Title: PDE3A (Equus caballus phosphodiesterase 3A, cGMP-inhibited (PDE3A), mRNA.), Equus caballus

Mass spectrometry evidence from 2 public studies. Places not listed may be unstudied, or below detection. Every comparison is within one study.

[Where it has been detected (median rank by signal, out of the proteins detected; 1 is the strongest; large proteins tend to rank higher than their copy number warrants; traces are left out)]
- right ventricle; no. 1000 of 4600 (1 study)
- left ventricle; no. 1300 of 3600 (2 studies, 870 to 1700)
- left atrium; no. 1300 of 3800 (2 studies, 1100 to 1600)
- right atrium; no. 1400 of 3900 (2 studies, 1200 to 1600)